== PP_2370 (DUF934 domain-containing protein) in Pseudomonas putida ==

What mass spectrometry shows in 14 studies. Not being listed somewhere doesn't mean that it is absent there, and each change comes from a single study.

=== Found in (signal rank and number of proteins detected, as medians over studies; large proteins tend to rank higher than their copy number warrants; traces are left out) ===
  cultured cells  rank 730 of 2000 (14 studies, middle half 660 to 790)

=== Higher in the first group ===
  Pseudomonas putida KT2440 cells in early exponential growth; 30 mM NaF vs no NaF in PP_3125 deletion: 2.2× (n=3)

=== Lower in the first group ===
  Pseudomonas putida KT2440 wild-type cells carrying plasmid pTE518; 1 g/L isoprenol vs glucose: 2.6× (n=2)